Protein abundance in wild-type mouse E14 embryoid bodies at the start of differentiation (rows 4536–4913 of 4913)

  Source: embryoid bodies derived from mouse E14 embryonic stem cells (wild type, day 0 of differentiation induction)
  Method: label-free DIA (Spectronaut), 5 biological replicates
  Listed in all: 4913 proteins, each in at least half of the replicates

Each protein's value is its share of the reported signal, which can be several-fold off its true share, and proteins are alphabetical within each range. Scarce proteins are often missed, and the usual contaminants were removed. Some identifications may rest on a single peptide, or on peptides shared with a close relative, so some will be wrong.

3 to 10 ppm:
Symbol	Name
Acap2	Arf-GAP with coiled-coil, ANK repeat and PH domain-containing protein 2
Acd	Adrenocortical dysplasia protein
Acot2	Acyl-coenzyme A thioesterase 2, mitochondrial
Acox1	Peroxisomal acyl-coenzyme A oxidase 1
Acsf3	Malonate--CoA ligase ACSF3, mitochondrial
Aff4	AF4/FMR2 family member 4
Aga	N(4)-(beta-N-acetylglucosaminyl)-L-asparaginase
Agap3	Arf-GAP with GTPase, ANK repeat and PH domain-containing protein 3
Akt1	RAC-alpha serine/threonine-protein kinase
Ambra1	Activating molecule in BECN1-regulated autophagy protein 1
Amd2/Amd1	S-adenosylmethionine decarboxylase proenzyme 2
Angel2	Protein angel homolog 2
Ankrd49	Ankyrin repeat domain-containing protein 49
Anxa2	Annexin A2
Arf2	ADP-ribosylation factor 2
Arfrp1	ADP-ribosylation factor-related protein 1
Arid4b	AT-rich interactive domain-containing protein 4B
Arl15	ADP-ribosylation factor-like protein 15
Arvcf	Splicing regulator ARVCF
Ascc3	Activating signal cointegrator 1 complex subunit 3
Atp1a3	Sodium/potassium-transporting ATPase subunit alpha-3
Atp5mc2/Atp5mc3/Atp5mc1	ATP synthase F(0) complex subunit C2, mitochondrial
Atpaf2	ATP synthase mitochondrial F1 complex assembly factor 2
Bcl7b	B-cell CLL/lymphoma 7 protein family member B
Blm	RecQ-like DNA helicase BLM
Bnip3l	BCL2/adenovirus E1B 19 kDa protein-interacting protein 3-like
Brat1	Integrator complex assembly factor BRAT1
Bsdc1	BSD domain-containing protein 1
C2cd3	C2 domain-containing protein 3
C2cd5	C2 domain-containing protein 5
Ca4	Carbonic anhydrase 4
Camk2d	Calcium/calmodulin-dependent protein kinase type II subunit delta
Camsap1	Calmodulin-regulated spectrin-associated protein 1
Capn2	Calpain-2 catalytic subunit
Caprin2	Caprin-2
Casp6	Caspase-6
Castor1	Cytosolic arginine sensor for mTORC1 subunit 1
Cbr4	3-oxoacyl-[acyl-carrier-protein] reductase
Ccdc117	Coiled-coil domain-containing protein 117
Ccdc88a	Girdin
Ccnb2	G2/mitotic-specific cyclin-B2
Cd151	CD151 antigen
Cdc37l1	Hsp90 co-chaperone Cdc37-like 1
Cenpk	Centromere protein K
Cep97	Centrosomal protein of 97 kDa
Cers6	Ceramide synthase 6
Cfap418	Cilia- and flagella-associated protein 418
Cir1	Corepressor interacting with RBPJ 1
Clasrp	CLK4-associating serine/arginine rich protein
Clk4	Dual specificity protein kinase CLK4
Cln8	Protein CLN8
Cnnm2	Metal transporter CNNM2
Cnp	2',3'-cyclic-nucleotide 3'-phosphodiesterase
Cog6	Conserved oligomeric Golgi complex subunit 6
Cog8	Conserved oligomeric Golgi complex subunit 8
Col4a2	Collagen alpha-2(IV) chain
Commd9	COMM domain-containing protein 9
Cops9	COP9 signalosome complex subunit 9
Coq6	Ubiquinone biosynthesis monooxygenase COQ6, mitochondrial
Cox7a1	Cytochrome c oxidase subunit 7A1, mitochondrial
Cpt1b	Carnitine O-palmitoyltransferase 1, muscle isoform
Crabp2	Cellular retinoic acid-binding protein 2
Crcp	DNA-directed RNA polymerase III subunit RPC9
Crym	Ketimine reductase mu-crystallin
Custos	Protein CUSTOS
Dab2	Disabled homolog 2
Dcxr	L-xylulose reductase
Dennd6a	Protein DENND6A
Depdc7	DEP domain-containing protein 7
Derl2	Derlin-2
Dgat1	Diacylglycerol O-acyltransferase 1
Diaph2	Protein diaphanous homolog 2
Dmac2	Distal membrane-arm assembly complex protein 2
Dmrt1	Doublesex- and mab-3-related transcription factor 1
Dnajb12	DnaJ homolog subfamily B member 12
Dnajc5	DnaJ homolog subfamily C member 5
Dock11	Dedicator of cytokinesis protein 11
Dph2	2-(3-amino-3-carboxypropyl)histidine synthase subunit 2
Dtnb	Dystrobrevin beta
Dus2	tRNA-dihydrouridine(20) synthase [NAD(P)+]-like
Eapp	E2F-associated phosphoprotein
Ears2	Nondiscriminating glutamyl-tRNA synthetase EARS2, mitochondrial
Edem3	ER degradation-enhancing alpha-mannosidase-like protein 3
Edrf1	Erythroid differentiation-related factor 1
Elmo1	Engulfment and cell motility protein 1
Elovl4	Very long chain fatty acid elongase 4
Ep400	E1A-binding protein p400
Epb41l3	Band 4.1-like protein 3
Epb41l5	Band 4.1-like protein 5
Epc2	Enhancer of polycomb homolog 2
Ephx1	Epoxide hydrolase 1
Ephx2	Bifunctional epoxide hydrolase 2
Ercc5	DNA excision repair protein ERCC-5
Etfdh	Electron transfer flavoprotein-ubiquinone oxidoreductase, mitochondrial
Exog	Nuclease EXOG, mitochondrial
Fam107b	Protein FAM107B
Fam118a	Protein FAM118A
Fam193a	Protein FAM193A
Fam221a	Protein FAM221A
Fam234a	Protein FAM234A
Fam83d	Protein FAM83D
Fbxo15	F-box only protein 15
Fig4	Polyphosphoinositide phosphatase
Focad	Focadhesin
Foxp4	Forkhead box protein P4
Fxyd2	Sodium/potassium-transporting ATPase subunit gamma
Gabarapl1/Gabarap	Gamma-aminobutyric acid receptor-associated protein-like 1
Gabpb2	GA-binding protein subunit beta-2
Galns	N-acetylgalactosamine-6-sulfatase
Gca	Grancalcin
Gcfc2	Intron Large complex component GCFC2
Gga1	ADP-ribosylation factor-binding protein GGA1
Git2	ARF GTPase-activating protein GIT2
Gja1	Gap junction alpha-1 protein
Gla	Alpha-galactosidase A
Glipr2	Golgi-associated plant pathogenesis-related protein 1
Gnao1	Guanine nucleotide-binding protein G(o) subunit alpha
Golga5	Golgin subfamily A member 5
Gpaa1	GPI-anchor transamidase component GPAA1
Gpatch8	G patch domain-containing protein 8
Gpc1	Glypican-1
Gpcpd1	Glycerophosphocholine phosphodiesterase GPCPD1
Gphn	Gephyrin
Gpr107	Protein GPR107
Gtf2h3	General transcription factor IIH subunit 3
Gtpbp10	GTP-binding protein 10
Gxylt1	Glucoside xylosyltransferase 1
Haus2	HAUS augmin-like complex subunit 2
Hax1	HCLS1-associated protein X-1
Heatr6	HEAT repeat-containing protein 6
Hip1r	Huntingtin-interacting protein 1-related protein
Hjurp	Holliday junction recognition protein
Hsd17b7	3-keto-steroid reductase/17-beta-hydroxysteroid dehydrogenase 7
Ibtk	Inhibitor of Bruton tyrosine kinase
Ift20	Intraflagellar transport protein 20 homolog
Ift22	Intraflagellar transport protein 22 homolog
Ift80	Intraflagellar transport protein 80 homolog
Ing1	Inhibitor of growth protein 1
Ing2	Inhibitor of growth protein 2
Ino80c	INO80 complex subunit C
Itga3	Integrin alpha-3
Kank2	KN motif and ankyrin repeat domain-containing protein 2
Kansl2	KAT8 regulatory NSL complex subunit 2
Kbtbd11	Kelch repeat and BTB domain-containing protein 11
Kctd5	BTB/POZ domain-containing protein KCTD5
Kdelr2	ER lumen protein-retaining receptor 2
Kifap3	Kinesin-associated protein 3
Kit	Mast/stem cell growth factor receptor Kit
Klf3	Krueppel-like factor 3
Klf4	Krueppel-like factor 4
Klhl22	Kelch-like protein 22
Lin28b	Protein lin-28 homolog B
Lman2l	VIP36-like protein
Lmbrd1	Lysosomal cobalamin transport escort protein LMBD1
Lrp1	Prolow-density lipoprotein receptor-related protein 1
Lrrfip1	Leucine-rich repeat flightless-interacting protein 1
Lyplal1	Lysophospholipase-like protein 1
Man2a1	Alpha-mannosidase 2
Manba	Beta-mannosidase
Manbal	Protein MANBAL
Map1a	Microtubule-associated protein 1A
Map2k3	Dual specificity mitogen-activated protein kinase kinase 3
Mapk12	Mitogen-activated protein kinase 12
Mapkap1	Target of rapamycin complex 2 subunit MAPKAP1
Mb21d2	Nucleotidyltransferase MB21D2
Mcts2	Malignant T-cell-amplified sequence 2
Med14	Mediator of RNA polymerase II transcription subunit 14
Med23	Mediator of RNA polymerase II transcription subunit 23
Melk	Maternal embryonic leucine zipper kinase
Micos10	MICOS complex subunit Mic10
Mier1	Mesoderm induction early response protein 1
Mier3	Mesoderm induction early response protein 3
Mios	GATOR2 complex protein MIOS
Mis12	Protein MIS12 homolog
Mitd1	MIT domain-containing protein 1
Mllt10	Protein AF-10
Mocs2	Molybdopterin synthase catalytic subunit
Mpg	DNA-3-methyladenine glycosylase
Mrpl33	Large ribosomal subunit protein bL33m
Mrpl52	Large ribosomal subunit protein mL52
Mrps18b	Small ribosomal subunit protein mS40
mt-Co3	Cytochrome c oxidase subunit 3
Mtrf1	Peptide chain release factor 1, mitochondrial
Myd88	Myeloid differentiation primary response protein MyD88
Myo6	Unconventional myosin-VI
Ncaph2	Condensin-2 complex subunit H2
Ndufaf4	NADH dehydrogenase [ubiquinone] 1 alpha subcomplex assembly factor 4
Ndufaf5	Arginine-hydroxylase NDUFAF5, mitochondrial
Ndufaf6	NADH dehydrogenase (ubiquinone) complex I, assembly factor 6
Ndufv3	NADH dehydrogenase [ubiquinone] flavoprotein 3, mitochondrial
Nes	Nestin
Nr5a2	Nuclear receptor subfamily 5 group A member 2
Nsd2	Histone-lysine N-methyltransferase NSD2
Nsrp1	Nuclear speckle splicing regulatory protein 1
Nt5dc1	5'-nucleotidase domain-containing protein 1
Nubpl	Iron-sulfur cluster transfer protein NUBPL
Nufip1	FMR1-interacting protein NUFIP1
Odc1	Ornithine decarboxylase
Ormdl3	ORM1-like protein 3
Os9	Protein OS-9
Osbpl8	Oxysterol-binding protein-related protein 8
Pacs1	Phosphofurin acidic cluster sorting protein 1
Pank4	4'-phosphopantetheine phosphatase
Parp12	Protein mono-ADP-ribosyltransferase PARP12
Parva	Alpha-parvin
Pdia5	Protein disulfide-isomerase A5
Phf21a	PHD finger protein 21A
Piezo1	Piezo-type mechanosensitive ion channel component 1
Pigt	GPI-anchor transamidase component PIGT
Pik3c2a	Phosphatidylinositol 4-phosphate 3-kinase C2 domain-containing subunit alpha
Plcg2	1-phosphatidylinositol 4,5-bisphosphate phosphodiesterase gamma-2
Plekha2	Pleckstrin homology domain-containing family A member 2
Plxna1	Plexin-A1
Plxnb2	Plexin-B2
Polr3d	DNA-directed RNA polymerase III subunit RPC4
Polr3e	DNA-directed RNA polymerase III subunit RPC5
Polr3h	DNA-directed RNA polymerase III subunit RPC8
Ppp4r3b	Serine/threonine-protein phosphatase 4 regulatory subunit 3B
Psmd10	26S proteasome non-ATPase regulatory subunit 10
Ptgis	Prostacyclin synthase
Ptov1	Prostate tumor-overexpressed gene 1 protein homolog
Ptpmt1	Phosphatidylglycerophosphatase and protein-tyrosine phosphatase 1
Ptpn12	Tyrosine-protein phosphatase non-receptor type 12
Q9D7E4	UPF0449 protein C19orf25 homolog
Rab34	Ras-related protein Rab-34
Rab8b	Ras-related protein Rab-8B
Rad9a	Cell cycle checkpoint control protein RAD9A
Ralbp1	RalA-binding protein 1
Ralgapb	Ral GTPase-activating protein subunit beta
Rangrf	Ran guanine nucleotide release factor
Rap1b	Ras-related protein Rap-1b
Rcn3	Reticulocalbin-3
Rere	Arginine-glutamic acid dipeptide repeats protein
Rest	RE1-silencing transcription factor
Rfk	Riboflavin kinase
Rgn	Regucalcin
Rhpn2	Rhophilin-2
Rlim	E3 ubiquitin-protein ligase RLIM
Rnf31	E3 ubiquitin-protein ligase RNF31
Rptor	Regulatory-associated protein of mTOR
Rpusd3	Mitochondrial mRNA pseudouridine synthase Rpusd3
Saysd1	SAYSvFN domain-containing protein 1
Scamp2	Secretory carrier-associated membrane protein 2
Scfd2	Sec1 family domain-containing protein 2
Scrn3	Secernin-3
Sel1l	Protein sel-1 homolog 1
Septin8	Septin-8
Sfswap	Splicing factor, suppressor of white-apricot homolog
Sgf29	SAGA-associated factor 29
Sh2b1	SH2B adapter protein 1
Sirt6	NAD-dependent protein deacylase sirtuin-6
Skp2	S-phase kinase-associated protein 2
Slain2	SLAIN motif-containing protein 2
Slc1a4	Neutral amino acid transporter A
Slc23a2	Solute carrier family 23 member 2
Smg1	Serine/threonine-protein kinase SMG1
Snupn	Snurportin-1
Snx17	Sorting nexin-17
Snx8	Sorting nexin-8
Snx9	Sorting nexin-9
Soat1	Sterol O-acyltransferase 1
Spart	Spartin
Spdl1	Protein Spindly
Ssna1	Microtubule nucleation factor SSNA1
Stk17b	Serine/threonine-protein kinase 17B
Stk36	Serine/threonine-protein kinase 36
Supt7l	STAGA complex 65 subunit gamma
Tars2	Threonine--tRNA ligase, mitochondrial
Tasor2	Protein TASOR 2
Tax1bp1	Tax1-binding protein 1 homolog
Tbc1d25	TBC1 domain family member 25
Tet2	Methylcytosine dioxygenase TET2
Tgoln1	Trans-Golgi network integral membrane protein 1
Timm10b	Mitochondrial import inner membrane translocase subunit Tim10 B
Tjap1	Tight junction-associated protein 1
Tlk1	Serine/threonine-protein kinase tousled-like 1
Tm7sf3	Transmembrane 7 superfamily member 3
Tmem167a	Protein kish-A
Tmsb4x	Thymosin beta-4
Tnrc6b	Trinucleotide repeat-containing gene 6B protein
Tonsl	Tonsoku-like protein
Topbp1	DNA topoisomerase 2-binding protein 1
Trim2	Tripartite motif-containing protein 2
Trim35	E3 ubiquitin-protein ligase TRIM35
Trim6	Tripartite motif-containing protein 6
Triobp	TRIO and F-actin-binding protein
Tsc1	Hamartin
Ttf1	Transcription termination factor 1
Tubgcp4	Gamma-tubulin complex component 4
Tusc3	Dolichyl-diphosphooligosaccharide--protein glycosyltransferase subunit TUSC3
Txndc15	Thioredoxin domain-containing protein 15
Txnip	Thioredoxin-interacting protein
Ubr1	E3 ubiquitin-protein ligase UBR1
Ulk1	Serine/threonine-protein kinase ULK1
Unc119	Protein unc-119 homolog A
Usp33	Ubiquitin carboxyl-terminal hydrolase 33
Usp34	Ubiquitin carboxyl-terminal hydrolase 34
Usp36	Ubiquitin carboxyl-terminal hydrolase 36
Vamp8	Vesicle-associated membrane protein 8
Vps16	Vacuolar protein sorting-associated protein 16 homolog
Vrtn	Vertnin
Wdr91	WD repeat-containing protein 91
Wwc2	Protein WWC2
Yes1	Tyrosine-protein kinase Yes
Yif1a	Protein YIF1A
Zdhhc13	Palmitoyltransferase ZDHHC13
Zic3	Zinc finger protein ZIC 3
Znf451	E3 SUMO-protein ligase ZNF451
Znf516	Zinc finger protein 516
Znf518b	Zinc finger protein 518B
Znf609	Zinc finger protein 609
Zranb3	DNA annealing helicase and endonuclease ZRANB3

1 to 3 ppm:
Gene	Protein name
Aif1l	Allograft inflammatory factor 1-like
Ano10	Anoctamin-10
Brca2	Breast cancer type 2 susceptibility protein homolog
Camkv	CaM kinase-like vesicle-associated protein
Cbx2	Chromobox protein homolog 2
Cd47	Leukocyte surface antigen CD47
Cend1	Cell cycle exit and neuronal differentiation protein 1
Cep120	Centrosomal protein of 120 kDa
Cnnm3	Metal transporter CNNM3
Dguok	Deoxyguanosine kinase, mitochondrial
Dsg2	Desmoglein-2
Ehbp1	EH domain-binding protein 1
Fadd	FAS-associated death domain protein
Farp1	FERM, ARHGEF and pleckstrin domain-containing protein 1
Fbxo28	F-box only protein 28
Fitm2	Acyl-coenzyme A diphosphatase FITM2
Gabpb1	GA-binding protein subunit beta-1
Gap43	Neuromodulin
Gbx2	Homeobox protein GBX-2
Gstk1	Glutathione S-transferase kappa 1
Igfbp6	Insulin-like growth factor-binding protein 6
Inhca	Inhibitor of carbonic anhydrase
Itpr1	Inositol 1,4,5-trisphosphate-gated calcium channel ITPR1
Kat5	Histone acetyltransferase KAT5
Lactb	Serine beta-lactamase-like protein LACTB, mitochondrial
Lpar1	Lysophosphatidic acid receptor 1
Lpl	Lipoprotein lipase
Mark3	MAP/microtubule affinity-regulating kinase 3
Med31	Mediator of RNA polymerase II transcription subunit 31
Mprip	Myosin phosphatase Rho-interacting protein
Mrtfb	Myocardin-related transcription factor B
Mt2	Metallothionein-2
Mtatp6	ATP synthase F(0) complex subunit a
Mxra7	Matrix-remodeling-associated protein 7
Ndrg1	Protein NDRG1
Panx1	Pannexin-1
Pex13	Peroxisomal membrane protein PEX13
Phf11	PHD finger protein 11
Plcb2	1-phosphatidylinositol 4,5-bisphosphate phosphodiesterase beta-2
Rab27a	Ras-related protein Rab-27A
Rictor	Rapamycin-insensitive companion of mTOR
Rnf10	E3 ubiquitin-protein ligase RNF10
Rps6ka6	Ribosomal protein S6 kinase alpha-6
Sik3	Serine/threonine-protein kinase SIK3
Slc25a17	Peroxisomal membrane protein PMP34
Snx16	Sorting nexin-16
Sorl1	Sortilin-related receptor
Spg7	Mitochondrial inner membrane m-AAA protease component paraplegin
Tceal8	Transcription elongation factor A protein-like 8
Tfap2c	Transcription factor AP-2 gamma
Tmem51	Transmembrane protein 51
Tnrc6c	Trinucleotide repeat-containing gene 6C protein
Uaca	Uveal autoantigen with coiled-coil domains and ankyrin repeats
Ube2j2	Ubiquitin-conjugating enzyme E2 J2
Ugt8	2-hydroxyacylsphingosine 1-beta-galactosyltransferase
Yeats2	YEATS domain-containing protein 2
Zscan4f/Zscan4c	Zinc finger and SCAN domain containing protein 4F
Zyg11b	Protein zyg-11 homolog B

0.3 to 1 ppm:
Gene name	Description
Bap1	Ubiquitin carboxyl-terminal hydrolase BAP1
Casp7	Caspase-7
Hmgn2	Non-histone chromosomal protein HMG-17
Mttp	Microsomal triglyceride transfer protein large subunit
Sulf1	Extracellular sulfatase Sulf-1
Ttc22	Tetratricopeptide repeat protein 22
Yaf2	YY1-associated factor 2

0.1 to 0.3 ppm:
Symbol	Protein
Slc26a2	Sulfate transporter